## Scleral proteome of albino hyperopic guinea pigs at postnatal day 14 (1 to 382 of 6118)

The sclera is the tough collagen-rich outer coat of the eye, and its remodelling allows the axial elongation that produces myopia. Scleras were taken from young albino guinea pigs that had spontaneously developed hyperopic eyes, a myopia-prone state. Proteins were labelled with isobaric tags and measured by mass spectrometry.

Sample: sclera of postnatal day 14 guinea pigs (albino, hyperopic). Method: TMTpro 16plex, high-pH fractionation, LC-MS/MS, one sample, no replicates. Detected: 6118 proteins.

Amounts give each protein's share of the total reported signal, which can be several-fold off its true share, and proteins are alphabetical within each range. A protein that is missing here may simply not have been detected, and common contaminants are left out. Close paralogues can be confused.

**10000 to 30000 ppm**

| Symbol | Accession | Name |
| --- | --- | --- |
| COL12A1 | H0VQX1 | Uncharacterized protein |

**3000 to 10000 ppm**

| Gene | Accession | Protein |
| --- | --- | --- |
| ACTG1 | A0A286XYY5 | Uncharacterized protein |
| Alb | Q6WDN9 | Preproalbumin |
| Coch | B5AYU5 | Coagulation factor C |
| COL14A1 | H0VCI1 | Uncharacterized protein |
| FLNA | A0A286Y2K5 | Uncharacterized protein |
| LRP1 | A0A286XIH8 | Uncharacterized protein |
| MYH9 | H0UTQ3 | Uncharacterized protein |
| PLEC | A0A286XBZ1 | Uncharacterized protein |
| SPTAN1 | A0A286XLL1 | Uncharacterized protein |
| Vim | B5A9S3 | Vimentin |

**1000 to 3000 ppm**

| Gene | Accession | Description |
| --- | --- | --- |
| ACTA2 | H0VJI2 | Uncharacterized protein |
| ACTN2 | H0VPZ1 | Uncharacterized protein |
| ACTN4 | A0A286XH11 | Uncharacterized protein |
| AKAP12 | H0V5Q1 | Uncharacterized protein |
| ANPEP | H0UYQ6 | Aminopeptidase |
| ANXA1 | H0VRE3 | Annexin |
| ANXA2 | H0V7P8 | Annexin |
| ANXA5 | A0A286XBT5 | Annexin |
| ANXA6 | H0V525 | Annexin |
| AP2A1 | H0V4P1 | AP-2 complex subunit alpha |
| Ap2b1 | H0VGF4 | AP complex subunit beta |
| APOB | H0V4A3 | Vitellogenin domain-containing protein |
| atp1a1 | B3SI06 | Sodium/potassium-transporting ATPase subunit alpha |
| ATP5F1A | H0VM26 | ATP synthase subunit alpha |
| C3 | H0W536 | Complement C3 |
| C4 | P19069 | Complement C4 |
| C5 | H0UY41 | Uncharacterized protein |
| CALR | H0UUR0 | Uncharacterized protein |
| CAND1 | H0UX20 | TIP120 domain-containing protein |
| CANX | H0V0G1 | Uncharacterized protein |
| CCT8 | A0A286XKC7 | Uncharacterized protein |
| Cfh | H0V657 | Uncharacterized protein |
| CKAP4 | A0A286XJA8 | Cytoskeleton associated protein 4 |
| CLTC | H0V5M6 | Clathrin heavy chain |
| COL1A1 | H0V0L8 | Collagen type I alpha 1 chain |
| COL1A2 | H0VHD0 | Fibrillar collagen NC1 domain-containing protein |
| COL6A3 | A0A286XZP1 | Uncharacterized protein |
| COPA | A0A286XE72 | Coatomer subunit alpha |
| COPB2 | H0VRK1 | Coatomer subunit beta' |
| Dcn | B5APS7 | Decorin |
| DPYSL3 | H0VBB2 | Amidohydro-rel domain-containing protein |
| DYNC1H1 | H0V2C0 | Uncharacterized protein |
| EEA1 | H0VR73 | Early endosome antigen 1 |
| Eef1a1 | H0V2B3 | Elongation factor 1-alpha |
| EEF2 | H0VTY8 | Tr-type G domain-containing protein |
| Eno1 | A9YWS9 | Alpha-enolase |
| EPB41L2 | H0VKT6 | Erythrocyte membrane protein band 4.1 like 2 |
| EPRS | A0A286XVI6 | Bifunctional glutamate/proline--tRNA ligase |
| Fbn1 | A0A286XIB3 | Uncharacterized protein |
| FLNB | H0VH35 | Uncharacterized protein |
| FLNC | A0A286X8H0 | Uncharacterized protein |
| FMOD | A0A286X7T9 | LRRNT domain-containing protein |
| FN1 | A0A286XIX4 | Uncharacterized protein |
| Gapdh | B5AN23 | Glyceraldehyde-3-phosphate dehydrogenase |
| GDI2 | H0VNS2 | Rab GDP dissociation inhibitor |
| HDLBP | A0A286XPE5 | Uncharacterized protein |
| HK1 | H0V6T6 | Uncharacterized protein |
| HNRNPM | A0A286Y2R3 | Uncharacterized protein |
| HNRNPU | H0VK81 | Uncharacterized protein |
| HSP90AA1 | H0UXJ8 | HATPase_c domain-containing protein |
| HSP90AB1 | H0V1W9 | HATPase_c domain-containing protein |
| HSP90B1 | A0A286XR93 | HATPase_c domain-containing protein |
| Hspa5 | H0VLM3 | Uncharacterized protein |
| HSPA8 | H0V2J1 | Uncharacterized protein |
| HSPG2 | H0W6G2 | Uncharacterized protein |
| IGF2R | A0A286XCM2 | Fibronectin type-II domain-containing protein |
| IQGAP1 | H0VQ01 | Uncharacterized protein |
| LMNA | H0VYG3 | Lamin A/C |
| LMNB1 | H0VNL4 | Uncharacterized protein |
| LOC100726872 | H0UWJ0 | Transferrin-like domain-containing protein |
| LOC106027457 | A0A286XMB9 | Histone H2B |
| MAP1A | H0W917 | Uncharacterized protein |
| MAP1B | H0V795 | Uncharacterized protein |
| MAP4 | A0A286XGW9 | Microtubule-associated protein |
| MSN | H0V9B7 | FERM domain-containing protein |
| MYBPC1 | H0W0Z3 | Uncharacterized protein |
| MYH10 | H0V2D1 | Myosin heavy chain 10 |
| MYH11 | H0VCX1 | Uncharacterized protein |
| MYO1C | H0W0J1 | Uncharacterized protein |
| MYO1D | A0A286XT54 | Uncharacterized protein |
| MYOF | H0VFK3 | Myoferlin |
| NCL | H0UVA7 | Uncharacterized protein |
| Nefm | A0A286XPP2 | IF rod domain-containing protein |
| P4HB | H0VL04 | Protein disulfide-isomerase |
| PDIA3 | H0VBS1 | Protein disulfide-isomerase |
| PDIA4 | H0V2B9 | Protein disulfide-isomerase A4 |
| PGK1 | A0A286XRU5 | Phosphoglycerate kinase |
| PGM2 | H0VP49 | Uncharacterized protein |
| PKM | H0VDN8 | Pyruvate kinase |
| Plg | H0VJK2 | Plasminogen |
| PLS3 | A0A286XFV9 | Plastin 3 |
| POSTN | H0UVP7 | Uncharacterized protein |
| PRELP | A0A286XFW4 | LRRNT domain-containing protein |
| PYGB | H0WCW9 | Alpha-1,4 glucan phosphorylase |
| Q60486 | Q60486 | Alpha-macroglobulin |
| Q9WTT1 | Q9WTT1 | Antithrombin III |
| RPN1 | H0V2D5 | Dolichyl-diphosphooligosaccharide--protein glycosyltransferase subunit 1 |
| RRBP1 | H0W9W4 | Rib_recp_KP_reg domain-containing protein |
| SERPINH1 | H0W5L8 | SERPIN domain-containing protein |
| SND1 | H0V7D2 | Staphylococcal nuclease domain-containing protein |
| TGFBI | H0V5Z2 | Uncharacterized protein |
| THBS1 | H0VRT7 | Uncharacterized protein |
| TLN1 | H0UTV0 | Uncharacterized protein |
| TLN2 | A0A286XDN7 | Uncharacterized protein |
| TNC | A0A286XPV6 | Uncharacterized protein |
| Tnxb | A0A286XXD4 | Tenascin XB |
| TPM3 | A0A286XPU3 | Uncharacterized protein |
| TUBA1B | H0W9T4 | Tubulin alpha chain |
| TUBB | A0A286XDY8 | Tubulin beta chain |
| UBA1 | H0UZR6 | UBA_e1_C domain-containing protein |
| UTRN | H0UUU7 | Utrophin |
| VCL | A0A286X7Z0 | Uncharacterized protein |
| VCP | A0A286Y676 | Uncharacterized protein |
| XDH | H0V4L5 | Uncharacterized protein |
| Ywhae | A0A286XVS2 | 14_3_3 domain-containing protein |

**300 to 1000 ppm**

| Symbol | Accession | Name |
| --- | --- | --- |
| AARS | H0UYE7 | AA_TRNA_LIGASE_II_ALA domain-containing protein |
| ACAT1 | H0VSG3 | Uncharacterized protein |
| ACLY | H0VHR6 | ATP-citrate synthase |
| ACO1 | H0V1M9 | Uncharacterized protein |
| ACO2 | A0A286XB06 | Aconitate hydratase, mitochondrial |
| ACTN1 | A0A286XSM3 | Uncharacterized protein |
| ADD3 | H0VT81 | Aldolase_II domain-containing protein |
| AEBP1 | H0V7N3 | F5/8 type C domain-containing protein |
| AHCY | H0VRQ8 | AdoHcyase_NAD domain-containing protein |
| AHCYL2 | A0A286XW63 | Adenosylhomocysteinase like 2 |
| AKR1A1 | H0VM25 | Aldo_ket_red domain-containing protein |
| AKR1B1 | H0UVV9 | Aldo_ket_red domain-containing protein |
| Aldh2 | A0A286XPF7 | Aldedh domain-containing protein |
| ALDH7A1 | A0A286XCX3 | Aldedh domain-containing protein |
| ALDH9A1 | H0VT52 | Aldedh domain-containing protein |
| Aldoa | A0A286Y5K0 | Fructose-bisphosphate aldolase |
| ALDOC | H0W3T8 | Fructose-bisphosphate aldolase |
| ANGPTL7 | A0A286X952 | Fibrinogen C-terminal domain-containing protein |
| ANXA3 | H0VMD9 | Annexin |
| AOC3 | H0VLQ1 | Amine oxidase |
| AP2A2 | H0VIB5 | AP-2 complex subunit alpha |
| APOE | H0V9M0 | Apolipoprotein E |
| ARCN1 | H0W849 | Coatomer subunit delta |
| ASPH | H0V9W6 | TPR_REGION domain-containing protein |
| ATP2A1 | H0UXI0 | Calcium-transporting ATPase |
| ATP2B4 | A0A286XDJ1 | Calcium-transporting ATPase |
| ATP5F1B | H0VZD9 | ATP synthase subunit beta |
| BGN | H0W519 | Biglycan |
| CALD1 | H0W792 | Uncharacterized protein |
| CALU | A0A286XUI5 | Uncharacterized protein |
| Cap1 | H0V674 | Adenylyl cyclase-associated protein |
| CAPN2 | H0VWP6 | Uncharacterized protein |
| CAPZB | H0VPV4 | F-actin-capping protein subunit beta |
| Cat | H0VLR7 | Catalase |
| CCT2 | A0A286XZI0 | Uncharacterized protein |
| CCT3 | A0A286XU15 | T-complex protein 1 subunit gamma |
| CCT4 | H0UXQ5 | T-complex protein 1 subunit delta |
| CCT5 | H0UXK6 | Uncharacterized protein |
| Cct7 | A0A286XDF0 | T-complex protein 1 subunit eta |
| Cfb | H0VUK8 | Uncharacterized protein |
| Cfi | H0V2M6 | Uncharacterized protein |
| Cfl1 | A0A286XU57 | ADF-H domain-containing protein |
| CHAD | A0A286Y421 | Uncharacterized protein |
| Chd4 | H0VCI4 | Uncharacterized protein |
| CLIP1 | A0A286XKH1 | Uncharacterized protein |
| CNP | H0W2Z8 | 2',3'-cyclic-nucleotide 3'-phosphodiesterase |
| Col6a1 | A0A286XF06 | VWFA domain-containing protein |
| COL6A2 | A0A286XUN7 | Uncharacterized protein |
| COPB1 | H0VSV2 | Coatomer subunit beta |
| COPG1 | H0VX70 | Coatomer subunit gamma |
| CP | A0A286XCE4 | Uncharacterized protein |
| CSRP1 | A0A286XX81 | Uncharacterized protein |
| CTNNA1 | H0VNL9 | Uncharacterized protein |
| CTNNB1 | H0UZN6 | Uncharacterized protein |
| CTTN | H0V5R5 | SH3 domain-containing protein |
| CYB5R3 | H0VYZ5 | NADH-cytochrome b5 reductase |
| DARS | H0V3J6 | AA_TRNA_LIGASE_II domain-containing protein |
| Dctn1 | A0A286Y4R5 | CAP-Gly domain-containing protein |
| DDB1 | A0A286XPJ3 | CPSF_A domain-containing protein |
| DDX17 | A0A286XLB5 | Uncharacterized protein |
| DDX39B | H0UYB6 | Uncharacterized protein |
| Ddx3x | H0VP03 | Uncharacterized protein |
| DES | H0UYM1 | IF rod domain-containing protein |
| DHX9 | A0A286XUL4 | Uncharacterized protein |
| DMD | H0VDU5 | Uncharacterized protein |
| DNM1 | A0A286XEM5 | Uncharacterized protein |
| DPYSL2 | H0W639 | Amidohydro-rel domain-containing protein |
| EEF1G | H0WBQ8 | Uncharacterized protein |
| EFEMP1 | H0UYV6 | Uncharacterized protein |
| EHD2 | H0W104 | Uncharacterized protein |
| EIF3A | A0A286XC28 | Eukaryotic translation initiation factor 3 subunit A |
| Eif4a1 | H0V478 | Uncharacterized protein |
| EIF4G1 | H0V9V6 | Uncharacterized protein |
| ENPEP | H0UUI1 | Aminopeptidase |
| EPB41L3 | H0V335 | FERM domain-containing protein |
| ESYT1 | H0VS15 | Uncharacterized protein |
| EZR | A0A286Y5Y5 | FERM domain-containing protein |
| F2 | H0VZS4 | Uncharacterized protein |
| FAP | A0A286XTM5 | Uncharacterized protein |
| FASN | H0UY83 | Carrier domain-containing protein |
| FBLN1 | H0VD55 | Fibulin-1 |
| FBLN2 | H0V730 | Fibulin 2 |
| FBLN7 | A0A286XD17 | Uncharacterized protein |
| FERMT2 | A0A286XE83 | PH domain-containing protein |
| FHL1 | A0A286X8T7 | Uncharacterized protein |
| FKBP10 | A0A286XN39 | Peptidylprolyl isomerase |
| FKBP9 | H0WCW3 | Peptidylprolyl isomerase |
| FOLH1 | A0A286XLX4 | Uncharacterized protein |
| FSCN1 | H0VBD5 | Fascin |
| GANAB | H0V1E2 | Gal_mutarotas_2 domain-containing protein |
| GC | H0VTA4 | Uncharacterized protein |
| GCN1 | H0UTV3 | TOG domain-containing protein |
| GLG1 | H0VQW6 | Uncharacterized protein |
| GLNC1 | A0A1K0GGE2 | Globin C1 |
| Glud1 | H0V4U2 | Glutamate dehydrogenase |
| GOLGB1 | A0A286XRQ8 | Uncharacterized protein |
| GOT1 | H0VCS7 | Aspartate aminotransferase |
| GOT2 | A0A286Y4Y3 | Aspartate aminotransferase |
| GPI | H0VCM3 | Glucose-6-phosphate isomerase |
| GSTM1 | H0VAX0 | Glutathione S-transferase |
| Gstm2 | Q91Y83 | Glutathione S-transferase |
| GSTM3 | A0A286XF83 | Uncharacterized protein |
| GSTO1 | H0UV88 | Uncharacterized protein |
| H2AFY | H0UTZ2 | Core histone macro-H2A |
| HADHA | H0V6P1 | Uncharacterized protein |
| HADHB | A0A286XZ17 | Uncharacterized protein |
| HIST1H1C | H0WBQ6 | H15 domain-containing protein |
| HNRNPA2B1 | A0A286XDN9 | Uncharacterized protein |
| Hnrnpc | H0UWA3 | RRM domain-containing protein |
| Hnrnpl | H0VAL1 | Uncharacterized protein |
| HNRNPR | A0A286Y1C2 | Uncharacterized protein |
| Hnrnpul2 | H0UUL3 | B30.2/SPRY domain-containing protein |
| HPX | H0VDI5 | Hemopexin |
| HRG | H0W2U2 | Uncharacterized protein |
| HSPA12A | A0A286X943 | Uncharacterized protein |
| HSPA4 | H0V2D0 | Uncharacterized protein |
| HSPA9 | H0UYD9 | Uncharacterized protein |
| HSPD1 | H0W1Z7 | 60 kDa heat shock protein, mitochondrial |
| HYOU1 | H0V7T7 | Uncharacterized protein |
| IDH1 | H0VP28 | Isocitrate dehydrogenase |
| ILF3 | H0VPE3 | Uncharacterized protein |
| IMMT | H0VLA9 | MICOS complex subunit MIC60 |
| IQGAP2 | H0W616 | Uncharacterized protein |
| ITGAV | H0VT70 | Integrin_alpha2 domain-containing protein |
| ITGB1 | H0VDM6 | Integrin beta |
| ITIH4 | H0UTK9 | Uncharacterized protein |
| KARS | H0VKJ2 | Lysine--tRNA ligase |
| KCTD12 | A0A286XIC4 | BTB domain-containing protein |
| KERA | H0UUF8 | LRRNT domain-containing protein |
| KHSRP | H0V4S0 | Uncharacterized protein |
| KIF5B | H0VBZ6 | Kinesin-like protein |
| KNG1 | H0VM59 | Uncharacterized protein |
| KTN1 | H0VRS6 | Rib_recp_KP_reg domain-containing protein |
| LAMA2 | H0VQL4 | Uncharacterized protein |
| LAMB1 | A0A286X8W2 | Uncharacterized protein |
| LAMB2 | H0VFV6 | Uncharacterized protein |
| LAMC1 | H0VBS9 | Uncharacterized protein |
| LAP3 | H0VLV4 | CYTOSOL_AP domain-containing protein |
| LARS | H0VL70 | Leucine--tRNA ligase, cytoplasmic |
| LGALS1 | A0A286XYN3 | Galectin |
| LIMA1 | H0UU40 | LIM zinc-binding domain-containing protein |
| LMAN1 | H0VJ37 | L-type lectin-like domain-containing protein |
| Lmnb2 | A0A286XTM8 | Uncharacterized protein |
| LOC100713875 | A0A286XIP7 | L-lactate dehydrogenase |
| LOC100713960 | A0A286XXZ6 | Asparagine synthetase [glutamine-hydrolyzing] |
| LOC100717205 | H0WBX1 | Heat shock protein family A (Hsp70) member 1B |
| LOC100720944 | H0UWE7 | Globin A1 |
| LOC100721277 | H0VFG8 | ATP-dependent RNA helicase DDX1 |
| LOC100723623 | H0UYS1 | Annexin |
| LOC100724384 | H0V4A5 | Transcription intermediary factor 1-beta |
| LOC100727341 | H0VAC1 | Eukaryotic translation initiation factor 3 subunit C |
| LOC111756490 | H0W865 | Histone H4 |
| Lta4h | H0VMU9 | Leukotriene A(4) hydrolase |
| LUM | A0A286XVU9 | LRRNT domain-containing protein |
| MACF1 | H0VH85 | Uncharacterized protein |
| Matr3 | H0VQ72 | Uncharacterized protein |
| MDH1 | H0VHL7 | Malate dehydrogenase |
| MDH2 | H0VG84 | Malate dehydrogenase |
| MFGE8 | H0V1F1 | Uncharacterized protein |
| MMP2 | H0WBS8 | Uncharacterized protein |
| MRC1 | H0V7A3 | Uncharacterized protein |
| Mrc2 | H0VIL3 | Uncharacterized protein |
| MYBBP1A | H0VQH0 | Uncharacterized protein |
| MYL1 | A0A286Y363 | Uncharacterized protein |
| MYOC | A0A286XIT0 | Olfactomedin-like domain-containing protein |
| Nars | H0VN93 | AA_TRNA_LIGASE_II domain-containing protein |
| NEFL | H0W9M5 | IF rod domain-containing protein |
| NNT | A0A286XYT8 | Uncharacterized protein |
| Nono | H0VGH4 | Uncharacterized protein |
| NPEPPS | H0V823 | Aminopeptidase |
| OGDH | A0A286Y4G8 | Transket_pyr domain-containing protein |
| OGN | A0A286Y5R4 | Uncharacterized protein |
| OLFML1 | A0A286XYF1 | Olfactomedin-like domain-containing protein |
| OLFML3 | H0UVW5 | Olfactomedin-like domain-containing protein |
| P3H1 | H0WA59 | Fe2OG dioxygenase domain-containing protein |
| P4HA1 | A0A286XZQ7 | Uncharacterized protein |
| Pabpc1 | H0VMJ6 | Polyadenylate-binding protein |
| PARK7 | H0V8R3 | DJ-1_PfpI domain-containing protein |
| Parp1 | H0VTU7 | Poly [ADP-ribose] polymerase |
| PCBP1 | H0VNW7 | Uncharacterized protein |
| Pdcd6ip | H0V0D8 | BRO1 domain-containing protein |
| PGD | H0VZ24 | 6-phosphogluconate dehydrogenase, decarboxylating |
| PGM1 | H0VZZ5 | Uncharacterized protein |
| PITPNA | A0A286XRZ5 | Uncharacterized protein |
| PLCD1 | H0UU98 | Phosphoinositide phospholipase C |
| PLOD1 | H0WB76 | Fe2OG dioxygenase domain-containing protein |
| PLXNB2 | H0VS14 | Sema domain-containing protein |
| PNP | A0A286Y5A4 | Purine nucleoside phosphorylase |
| POR | H0V790 | NADPH--cytochrome P450 reductase |
| Ppia | H0VXN4 | Peptidyl-prolyl cis-trans isomerase |
| PPIB | A0A286XJS2 | Peptidyl-prolyl cis-trans isomerase |
| PRDX1 | H0VQC2 | Thioredoxin domain-containing protein |
| PREP | H0VLA8 | Uncharacterized protein |
| PRKCSH | H0VXY7 | EF-hand domain-containing protein |
| PRPF8 | H0VGR9 | MPN domain-containing protein |
| PRPH | H0VS23 | IF rod domain-containing protein |
| PSIP1 | A0A286X7D3 | PWWP domain-containing protein |
| PTGIS | A0A286XSB3 | Uncharacterized protein |
| Q60488 | Q60488 | Murinoglobulin |
| Q8R4Z8 | Q8R4Z8 | WD repeat1 protein |
| RAB1B | A0A286XKB9 | Uncharacterized protein |
| RACK1 | H0VCZ6 | WD_REPEATS_REGION domain-containing protein |
| RAI14 | A0A286XGG8 | ANK_REP_REGION domain-containing protein |
| RARS | H0V9Z5 | Uncharacterized protein |
| RBP3 | A0A286Y009 | Retinol-binding protein 3 |
| Rcn1 | A0A286Y2K1 | Uncharacterized protein |
| RDX | H0V0S9 | FERM domain-containing protein |
| ROCK2 | H0VLY1 | Rho-associated protein kinase |
| RPL3 | H0VFZ5 | Uncharacterized protein |
| Rpl5 | A0A286XN91 | Ribosomal_L18_c domain-containing protein |
| RPL6 | H0VNX8 | 60S ribosomal protein L6 |
| RPS3 | A0A286XTB7 | KH type-2 domain-containing protein |
| RPS3A | H0VTN3 | 40S ribosomal protein S3a |
| RPS4X | H0V7K1 | 40S ribosomal protein S4 |
| RTCB | H0VR32 | tRNA-splicing ligase RtcB homolog |
| SEC23A | A0A286XU00 | Protein transport protein SEC23 |
| SEC24D | H0V3K3 | SEC24 homolog D, COPII coat complex component |
| SEC31A | H0VBA1 | WD_REPEATS_REGION domain-containing protein |
| SELENBP1 | A0A286X797 | Uncharacterized protein |
| Sept2 | H0VPA8 | Septin-type G domain-containing protein |
| SEPT7 | H0VLM1 | Septin-type G domain-containing protein |
| SEPT9 | A0A286XFQ3 | Septin-type G domain-containing protein |
| SERPINA3 | H0WD53 | SERPIN domain-containing protein |
| Serpina3k | H0VT62 | SERPIN domain-containing protein |
| Serpinb6 | B6V685 | Serpin B6 |
| Serpinf1 | H0VGU5 | SERPIN domain-containing protein |
| SF3B1 | H0VEF4 | SF3b1 domain-containing protein |
| SF3B3 | H0UU89 | CPSF_A domain-containing protein |
| SLC25A5 | H0VE35 | Uncharacterized protein |
| SMC1A | H0VEX7 | Structural maintenance of chromosomes protein |
| SMC3 | H0VDK8 | Structural maintenance of chromosomes protein |
| SNRNP200 | H0V8J7 | Uncharacterized protein |
| SOD1 | Q53YS8 | Cu/Zn superoxide dismutase |
| SORL1 | H0VT55 | Uncharacterized protein |
| SPARC | H0W7P5 | Kazal-like domain-containing protein |
| SSB | A0A286XPF3 | Uncharacterized protein |
| St13 | H0UY79 | TPR_REGION domain-containing protein |
| STIP1 | A0A286XCL4 | Uncharacterized protein |
| SVIL | A0A286Y5D0 | HP domain-containing protein |
| SYNM | A0A286XDR2 | IF rod domain-containing protein |
| TAGLN | A0A286XLN5 | Transgelin |
| TALDO1 | H0UXA8 | Transaldolase |
| TARS | H0VQ21 | AA_TRNA_LIGASE_II domain-containing protein |
| TCP1 | A0A286XF98 | Uncharacterized protein |
| THBS2 | H0W2K0 | Uncharacterized protein |
| THBS4 | H0V498 | Uncharacterized protein |
| THOP1 | H0VW42 | Peptidase_M3 domain-containing protein |
| THRAP3 | H0VU24 | Uncharacterized protein |
| TJP1 | H0VI14 | Uncharacterized protein |
| TKT | H0UT42 | Transket_pyr domain-containing protein |
| TNS1 | H0UW51 | Tensin 1 |
| TOMM70 | H0VIT7 | TPR_REGION domain-containing protein |
| TOP2B | H0VTB2 | DNA topoisomerase 2 |
| TPI1 | H0VL82 | Triosephosphate isomerase |
| TPM2 | A0A286Y151 | Uncharacterized protein |
| TPR | H0WA32 | Translocated promoter region, nuclear basket protein |
| TUFM | H0VH39 | Elongation factor Tu |
| UBA52 | H0UTQ8 | Ubiquitin-like domain-containing protein |
| UGGT1 | H0VJA5 | Uncharacterized protein |
| UGGT2 | A0A286XKK9 | Uncharacterized protein |
| USP5 | H0VL76 | Ubiquitin carboxyl-terminal hydrolase |
| VARS | A0A286Y5Q0 | GST C-terminal domain-containing protein |
| VDAC2 | A0A286XKL2 | Uncharacterized protein |
| VPS35 | A0A286XSU9 | Vacuolar protein sorting-associated protein 35 |
| YARS | H0VF09 | Tyrosine--tRNA ligase |
| ZNF185 | A0A286XG18 | LIM zinc-binding domain-containing protein |

Extracellular matrix components rank among the top, including collagen XII, collagen XIV, collagen VI, fibromodulin, perlecan, tenascin C and fibronectin. Type I collagen, the bulk of scleral matrix, does not rank near the top, likely because crosslinked fibrillar collagen resists extraction and digestion. Plasma proteins such as albumin reflect blood in the tissue, and some proteins may come from extraocular muscle attached during dissection.